Oryza sativa LOC_Os10g27190 40S ribosomal protein S17-4, putative, expressed

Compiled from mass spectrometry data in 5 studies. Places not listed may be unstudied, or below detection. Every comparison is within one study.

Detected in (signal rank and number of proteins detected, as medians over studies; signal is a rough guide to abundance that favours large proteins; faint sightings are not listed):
shoot	rank 230 of 4300 (1 study)
shoot (Oryza sativa with Rhizoctonia solani)	rank 230 of 4300 (1 study)
leaf	rank 630 of 2200 (4 studies, 300 to 930)
leaf (Oryza sativa with Magnaporthe oryzae)	rank 1300 of 2300 (1 study)

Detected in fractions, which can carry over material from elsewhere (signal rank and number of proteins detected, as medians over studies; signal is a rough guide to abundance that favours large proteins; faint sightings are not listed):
shoot, extracellular vesicles	rank 200 of 3900 (1 study)
shoot, extracellular vesicles (Oryza sativa with Rhizoctonia solani)	rank 340 of 3300 (1 study)